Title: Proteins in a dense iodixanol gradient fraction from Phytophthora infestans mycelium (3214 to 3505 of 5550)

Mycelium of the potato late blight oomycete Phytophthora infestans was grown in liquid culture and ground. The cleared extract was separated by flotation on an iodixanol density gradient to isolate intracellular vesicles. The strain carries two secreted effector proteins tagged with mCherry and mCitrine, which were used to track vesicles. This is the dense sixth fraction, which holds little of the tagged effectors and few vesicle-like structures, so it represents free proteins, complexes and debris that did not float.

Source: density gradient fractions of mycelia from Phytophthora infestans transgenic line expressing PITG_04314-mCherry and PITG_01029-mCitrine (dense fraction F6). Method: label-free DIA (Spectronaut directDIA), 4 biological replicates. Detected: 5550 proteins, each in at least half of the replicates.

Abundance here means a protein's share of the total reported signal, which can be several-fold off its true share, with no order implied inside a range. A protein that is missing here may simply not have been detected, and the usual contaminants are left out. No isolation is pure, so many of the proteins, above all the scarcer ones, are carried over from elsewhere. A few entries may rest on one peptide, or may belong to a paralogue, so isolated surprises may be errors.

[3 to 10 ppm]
- PITG_00048, conserved hypothetical protein
- PITG_00069, conserved hypothetical protein
- PITG_00213, hypothetical protein
- PITG_00280, conserved hypothetical protein
- PITG_00299, alpha-1,3-mannosyltransferase, putative
- PITG_00334, conserved hypothetical protein
- PITG_00418, conserved hypothetical protein
- PITG_00472, pre-mRNA-splicing factor syf2
- PITG_00502, conserved hypothetical protein
- PITG_00565, conserved hypothetical protein
- PITG_00577, conserved hypothetical protein
- PITG_00655, conserved hypothetical protein
- PITG_00656, conserved hypothetical protein
- PITG_00658, conserved hypothetical protein
- PITG_00674, carbonic anhydrase, putative
- PITG_00746, conserved hypothetical protein
- PITG_00854, conserved hypothetical protein
- PITG_00880, conserved hypothetical protein
- PITG_00940, pre-mRNA polyadenylation factor, putative
- PITG_00953, trafficking protein particle complex subunit 6B
- PITG_00982, conserved hypothetical protein
- PITG_01034, Mitochondrial Carrier (MC) Family
- PITG_01083, conserved hypothetical protein
- PITG_01204, DNA mismatch repair protein, putative
- PITG_01227, conserved hypothetical protein
- PITG_01280, conserved hypothetical protein
- PITG_01298, conserved hypothetical protein
- PITG_01357, conserved hypothetical protein
- PITG_01429, serine protease family S33, putative
- PITG_01437, mediator of RNA polymerase II transcription subunit, putative
- PITG_01462, lactase-phlorizin hydrolase, putative
- PITG_01515, ras-related GTP-binding protein, putative
- PITG_01524, RING-box protein 1
- PITG_01579, transcription factor, putative
- PITG_01640, conserved hypothetical protein
- PITG_01652, conserved hypothetical protein
- PITG_01705, hypothetical protein
- PITG_01715, conserved hypothetical protein
- PITG_01721, Drug/Metabolite Transporter (DMT) Superfamily
- PITG_01813, tRNA (guanine-N(7)-)-methyltransferase, putative
- PITG_01937, myosin-like protein
- PITG_01964, conserved hypothetical protein
- PITG_01982, conserved hypothetical protein
- PITG_02045, V-type proton ATPase 16 kDa proteolipid subunit, putative
- PITG_02079, conserved hypothetical protein
- PITG_02199, conserved hypothetical protein
- PITG_02268, conserved hypothetical protein
- PITG_02304, anaphase-promoting complex subunit 7, putative
- PITG_02349, conserved hypothetical protein
- PITG_02418, conserved hypothetical protein
- PITG_02428, 15-hydroxyprostaglandin dehydrogenase
- PITG_02453, conserved hypothetical protein
- PITG_02477, conserved hypothetical protein
- PITG_02527, histone H2A variant 1
- PITG_02633, conserved hypothetical protein
- PITG_02782, conserved hypothetical protein
- PITG_02783, multiple inositol polyphosphate phosphatase 1, putative
- PITG_02797, ribosomal RNA large subunit methyltransferase N, putative
- PITG_02824, Sulfate Permease (SulP) Family
- PITG_02894, selenoprotein O, putative
- PITG_02911, conserved hypothetical protein
- PITG_03056, DNA polymerase I, putative
- PITG_03076, ATP-dependent helicase, RECQ family protein
- PITG_03102, septum-promoting GTP-binding protein 1
- PITG_03155, secreted RxLR effector peptide protein, putative
- PITG_03177, conserved hypothetical protein
- PITG_03259, conserved hypothetical protein
- PITG_03295, copper-transporting ATPase, putative
- PITG_03374, conserved hypothetical protein
- PITG_03409, serine protease family S10, putative
- PITG_03471, conserved hypothetical protein
- PITG_03491, myosin-like protein
- PITG_03505, conserved hypothetical protein
- PITG_03577, vacuolar protein sorting-associated protein VTA1
- PITG_03582, serine protease family S01B, putative
- PITG_03590, inositol hexakisphosphate and diphosphoinositol-pentakisphosphate kinase, putative
- PITG_03601, inosine triphosphate pyrophosphatase
- PITG_03633, tRNA wybutosine-synthesizing protein, putative
- PITG_03658, phosphoglycerate mutase, putative
- PITG_03815, FAD-dependent oxidoreductase domain-containing protein, putative
- PITG_03846, conserved hypothetical protein
- PITG_03877, conserved hypothetical protein
- PITG_04000, angio-associated migratory cell protein
- PITG_04012, elongator complex protein, putative
- PITG_04132, conserved hypothetical protein
- PITG_04181, conserved hypothetical protein
- PITG_04243, conserved hypothetical protein
- PITG_04315, conserved hypothetical protein
- PITG_04506, protein kinase
- PITG_04519, conserved hypothetical protein
- PITG_04570, conserved hypothetical protein
- PITG_04662, conserved hypothetical protein
- PITG_04664, conserved hypothetical protein
- PITG_04665, ribose-5-phosphate isomerase
- PITG_04708, bifunctional folD protein
- PITG_04781, conserved hypothetical protein
- PITG_04820, conserved hypothetical protein
- PITG_04934, enoyl-CoA hydratase/isomerase family, putative
- PITG_04954, protein kinase
- PITG_05012, conserved hypothetical protein
- PITG_05233, CLIP-associating protein, putative
- PITG_05294, conserved hypothetical protein
- PITG_05411, conserved hypothetical protein
- PITG_05531, conserved hypothetical protein
- PITG_05540, conserved hypothetical protein
- PITG_05594, O-sialoglycoprotein endopeptidase, putative
- PITG_05609, conserved hypothetical protein
- PITG_05818, conserved hypothetical protein
- PITG_05826, conserved hypothetical protein
- PITG_06176, conserved hypothetical protein
- PITG_06180, conserved hypothetical protein
- PITG_06267, cysteine synthase, putative
- PITG_06304, conserved hypothetical protein
- PITG_06388, conserved hypothetical protein
- PITG_06438, conserved hypothetical protein
- PITG_06570, long-chain-fatty-acid-CoA ligase, putative
- PITG_06594, serine/threonine protein phosphatase 2A
- PITG_06656, conserved hypothetical protein
- PITG_06682, conserved hypothetical protein
- PITG_06706, conserved hypothetical protein
- PITG_06731, H -translocating Pyrophosphatase (H -PPase) Family
- PITG_06766, conserved hypothetical protein
- PITG_06782, serine protease family S33, putative
- PITG_06795, cell division cycle protein 48
- PITG_06817, inactive ubiquitin carboxyl-terminal hydrolase, putative
- PITG_06829, conserved hypothetical protein
- PITG_06848, ribosomal RNA methyltransferase, putative
- PITG_06935, HSF-type DNA-binding, putative
- PITG_06978, metalloprotease family M20D, putative
- PITG_06985, conserved hypothetical protein
- PITG_06992, glucosidase 2 subunit beta, putative
- PITG_07035, CDK5 regulatory subunit-associated protein 1
- PITG_07057, conserved hypothetical protein
- PITG_07077, lysophospholipid acyltransferase, putative
- PITG_07102, conserved hypothetical protein
- PITG_07111, conserved hypothetical protein
- PITG_07145, malonyl-CoA decarboxylase (MCD), putative
- PITG_07176, conserved hypothetical protein
- PITG_07210, protein kinase
- PITG_07247, conserved hypothetical protein
- PITG_07276, exopolysaccharide phosphotransferase, putative
- PITG_07332, conserved hypothetical protein
- PITG_07380, glutamate synthase, putative
- PITG_07411, conserved hypothetical protein
- PITG_07530, conserved hypothetical protein
- PITG_07551, N(6)-adenine-specific DNA methyltransferase 2, putative
- PITG_07552, N(6)-adenine-specific DNA methyltransferase, putative
- PITG_07695, conserved hypothetical protein
- PITG_07700, conserved hypothetical protein
- PITG_07829, exosome complex exonuclease RRP43, putative
- PITG_07978, protein kinase, putative
- PITG_07999, alpha-tubulin, putative
- PITG_08035, DNA repair protein radA
- PITG_08059, conserved hypothetical protein
- PITG_08207, conserved hypothetical protein
- PITG_08388, conserved hypothetical protein
- PITG_08430, conserved hypothetical protein
- PITG_08567, conserved hypothetical protein
- PITG_08587, histone acetyltransferase, putative
- PITG_08606, conserved hypothetical protein
- PITG_08745, conserved hypothetical protein
- PITG_08832, conserved hypothetical protein
- PITG_08880, ADP-ribosylation factor family
- PITG_08953, double-strand-break repair protein rad21
- PITG_09401, pre-mRNA-splicing factor ini1
- PITG_09435, conserved hypothetical protein
- PITG_09583, conserved hypothetical protein
- PITG_09669, protein kinase
- PITG_09727, conserved hypothetical protein
- PITG_09876, conserved hypothetical protein
- PITG_10023, chromodomain protein, putative
- PITG_10026, phosphatidate cytidylyltransferase, putative
- PITG_10065, conserved hypothetical protein
- PITG_10097, conserved hypothetical protein
- PITG_10183, conserved hypothetical protein
- PITG_10254, ribonuclease, putative
- PITG_10388, myosin-like protein
- PITG_10414, conserved hypothetical protein
- PITG_10450, protein kinase, putative
- PITG_10650, hypothetical protein
- PITG_10861, nuclear transcription factor Y subunit B-3
- PITG_10961, conserved hypothetical protein
- PITG_11012, conserved hypothetical protein
- PITG_11123, peptidyl-prolyl cis-trans isomerase NIMA-interacting 1
- PITG_11155, conserved hypothetical protein
- PITG_11164, conserved hypothetical protein
- PITG_11186, conserved hypothetical protein
- PITG_11221, conserved hypothetical protein
- PITG_11273, ubiquitin-specific protease, putative
- PITG_11417, U4/U6.U5 small nuclear ribonucleoprotein 27 kDa protein, putative
- PITG_11567, conserved hypothetical protein
- PITG_11690, conserved hypothetical protein
- PITG_11723, vacuolar protein sorting-associated protein, putative
- PITG_11857, C2 domain-containing protein, putative
- PITG_12000, conserved hypothetical protein
- PITG_12274, conserved hypothetical protein
- PITG_12290, conserved hypothetical protein
- PITG_12291, pre-mRNA-processing factor 39, putative
- PITG_12295, copine, putative
- PITG_12298, conserved hypothetical protein
- PITG_12500, conserved hypothetical protein
- PITG_12520, conserved hypothetical protein
- PITG_12565, conserved hypothetical protein
- PITG_12696, conserved hypothetical protein
- PITG_12764, ubiquitin-specific protease, putative
- PITG_12843, rab proteins geranylgeranyltransferase component A, putative
- PITG_12919, conserved hypothetical protein
- PITG_13187, conserved hypothetical protein
- PITG_13256, conserved hypothetical protein
- PITG_13305, aldose 1-epimerase, putative
- PITG_13490, urocanase, putative
- PITG_13512, peptidyl-prolyl cis-trans isomerase B precursor
- PITG_13546, sphingosine kinase, putative
- PITG_13595, conserved hypothetical protein
- PITG_13632, conserved hypothetical protein
- PITG_13660, conserved hypothetical protein
- PITG_13765, conserved hypothetical protein
- PITG_13843, conserved hypothetical protein
- PITG_13939, conserved hypothetical protein
- PITG_14084, catechol O-methyltransferase, putative
- PITG_14155, nitrate reductase, putative
- PITG_14189, conserved hypothetical protein
- PITG_14198, pre-mRNA-splicing factor 38B, putative
- PITG_14207, conserved hypothetical protein
- PITG_14379, conserved hypothetical protein
- PITG_14430, conserved hypothetical protein
- PITG_14442, hypothetical protein
- PITG_14712, cell division protease ftsH
- PITG_14806, trafficking protein particle complex subunit, putative
- PITG_14822, conserved hypothetical protein
- PITG_14828, ATP-dependent DNA helicase, putative
- PITG_14835, conserved hypothetical protein
- PITG_14922, conserved hypothetical protein
- PITG_15046, conserved hypothetical protein
- PITG_15071, conserved hypothetical protein
- PITG_15150, chaperone clpB
- PITG_15228, transmembrane protein, putative
- PITG_15398, conserved hypothetical protein
- PITG_15609, conserved hypothetical protein
- PITG_15749, conserved hypothetical protein
- PITG_15806, conserved hypothetical protein
- PITG_15846, conserved hypothetical protein
- PITG_16009, importin subunit alpha, putative
- PITG_16015, ribonuclease, putative
- PITG_16224, conserved hypothetical protein
- PITG_16380, 2',5'-phosphodiesterase, putative
- PITG_16453, conserved hypothetical protein
- PITG_16499, cytochrome P450, putative
- PITG_16688, conserved hypothetical protein
- PITG_16735, conserved hypothetical protein
- PITG_16808, ATP-binding Cassette (ABC) Superfamily
- PITG_16900, cleft lip and palate transmembrane family protein
- PITG_16924, conserved hypothetical protein
- PITG_17032, anthranilate phosphoribosyltransferase, putative
- PITG_17089, conserved hypothetical protein
- PITG_17316, secreted RxLR effector peptide protein, putative
- PITG_17407, Poly(A) polymerase beta
- PITG_17483, conserved hypothetical protein
- PITG_17897, protein kinase, putative
- PITG_17942, ubiquitin activating enzyme, E1 family, putative
- PITG_18050, conserved hypothetical protein
- PITG_18055, mitochondrial inner membrane protease ATP23
- PITG_18183, maltose O-acetyltransferase
- PITG_18236, conserved hypothetical protein
- PITG_18288, endoribonuclease L-PSP, putative
- PITG_18303, aspartyl-tRNA synthetase, putative
- PITG_18435, uricase, putative
- PITG_18750, conserved hypothetical protein
- PITG_18951, carbohydrate-binding protein, putative
- PITG_19175, conserved hypothetical protein
- PITG_19362, myb-like DNA-binding protein, putative
- PITG_20202, conserved hypothetical protein
- PITG_20249, conserved hypothetical protein
- PITG_20281, GTP-dependent nucleic acid-binding protein engD
- PITG_20350, D-amino acid dehydrogenase small subunit, putative
- PITG_20504, conserved hypothetical protein
- PITG_20799, conserved hypothetical protein
- PITG_21394, cobalamin synthesis protein, putative
- PITG_21521, conserved hypothetical protein
- PITG_21759, cytochrome P450, putative
- PITG_22404, conserved hypothetical protein
- PITG_22472, conserved hypothetical protein
- PITG_22600, conserved hypothetical protein
- PITG_22715, serine/threonine protein kinase
- PITG_23113, GPN-loop GTPase 1

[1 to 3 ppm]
- PITG_02124, protein kinase, putative
- PITG_07045, conserved hypothetical protein
- PITG_08016, vesicle-trafficking protein SEC22b, putative
- PITG_08572, dual specificity tyrosine-phosphorylation-regulated kinase, putative
- PITG_11705, conserved hypothetical protein
- PITG_18800, conserved hypothetical protein
- PITG_19182, DNA cross-link repair protein, putative